Title: Nipbl, Nipped-B protein, Rattus norvegicus [A0A0G2K0J4]

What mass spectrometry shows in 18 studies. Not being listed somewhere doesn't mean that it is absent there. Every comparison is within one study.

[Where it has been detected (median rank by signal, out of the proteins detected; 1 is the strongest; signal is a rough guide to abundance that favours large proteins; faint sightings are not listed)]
- R28 cells: #270 of 4200 (1 study)
- cultured neuronal cells: #760 of 6300 (1 study)
- heart primordium: #1600 of 7200 (1 study)
- primitive heart tube: #1800 of 7100 (1 study)
- spinal cord: #1900 of 7100 (1 study)
- INS-1E cells: #2600 of 10000 (1 study)
- heart: #2600 of 6700 (1 study)
- neurointermediate lobe of pituitary: #2800 of 7400 (2 studies, 2600 to 3000)
- thymus: #2100 of 3800 (1 study)
- spermatocytes: #2300 of 4300 (1 study)
- atrial cardiomyocytes: #2700 of 4400 (1 study)
- spermatids: #2700 of 4200 (1 study)
- cardiomyocytes: #3100 of 5500 (1 study)
- prostate: #2600 of 3900 (1 study)
- cortical neurons: #3100 of 4700 (1 study)
- INS-1 cells: #3500 of 5000 (1 study)
- testis: #3900 of 5600 (1 study)
- glomerulus: #4100 of 6200 (1 study)

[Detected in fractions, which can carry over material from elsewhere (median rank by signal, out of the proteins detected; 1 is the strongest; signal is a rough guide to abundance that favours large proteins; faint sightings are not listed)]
- INS-1E cells, nucleus: #610 of 9300 (1 study)
- INS-1E cells, membranes: #1900 of 9300 (1 study)

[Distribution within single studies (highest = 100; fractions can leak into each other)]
- fractions of INS-1E cells: nucleus 100, membranes 16, whole 11

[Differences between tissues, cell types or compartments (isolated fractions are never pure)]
- nucleus vs total lysate [Rattus norvegicus INS-1E cells]: 9× higher (n=3)

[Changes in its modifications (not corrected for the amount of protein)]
- S1036 phosphorylation (A0A0G2K0J4): DNP vs untreated [differentiated rat L6 myotubes]: 2.1× lower (n=4)
- S1036 phosphorylation (A0A0G2K0J4): thapsigargin vs untreated [differentiated rat L6 myotubes]: 2.6× higher (n=4)
- S1036 phosphorylation (A0A0G2K0J4): hyperosmotic stress vs untreated [differentiated rat L6 myotubes]: 1.9× higher (n=3)
- S1603 and/or Y1606 and/or T1609 phosphorylation (A0A0G2K0J4): hyperosmotic stress vs untreated [differentiated rat L6 myotubes]: 3.6× lower (n=3)
- S280 phosphorylation (A0A0G2K0J4): hyperosmotic stress vs untreated [differentiated rat L6 myotubes]: 1.5× lower (n=3)
- S284 phosphorylation (A0A0G2K0J4): DNP vs untreated [differentiated rat L6 myotubes]: 1.6× higher (n=4)
- S556 phosphorylation (A0A0G2K0J4): aripiprazole vs untreated [differentiated rat L6 myotubes]: 1.5× higher (n=4)